Dihydrolipoamide acetyltransferase component of pyruvate dehydrogenase complex (PF3D7_0303700), Plasmodium falciparum [O97227]

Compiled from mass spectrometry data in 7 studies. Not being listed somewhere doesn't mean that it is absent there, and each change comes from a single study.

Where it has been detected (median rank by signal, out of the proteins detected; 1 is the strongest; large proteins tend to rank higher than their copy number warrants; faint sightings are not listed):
* stage V gametocytes; #110 of 2300 (1 study)
* gametocytes; #440 of 4300 (1 study)
* cultured cells; #460 of 3800 (2 studies, 290 to 640)
* asexual blood stage (Plasmodium falciparum with Homo sapiens); #780 of 5900 (1 study)
* cultured cells (Plasmodium falciparum with Homo sapiens); #700 of 2500 (1 study)

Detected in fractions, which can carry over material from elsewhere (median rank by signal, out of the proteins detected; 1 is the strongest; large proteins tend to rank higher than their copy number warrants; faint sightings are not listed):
* gametocytes, 35-45% sucrose fraction; #120 of 1700 (1 study)
* gametocytes, 45-60% sucrose fraction; #120 of 1700 (1 study)
* gametocytes, 25-35% sucrose fraction; #200 of 1600 (1 study)

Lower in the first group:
* Plasmodium falciparum parasites in cultured human red blood cells, whole cell lysate | GID2 knockout vs wild type | 2.6× (n=5)
* Plasmodium falciparum IGP2 gametocytes in cultured human red blood cells | DPL deletion vs wild type, day 9 | 1.9× (n=4)

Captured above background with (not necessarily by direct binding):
* click-chemistry pull-downs of alkylated proteins from Plasmodium falciparum-infected human red blood cells | OZ727 probe (1 h) vs DMSO | 210× (n=6)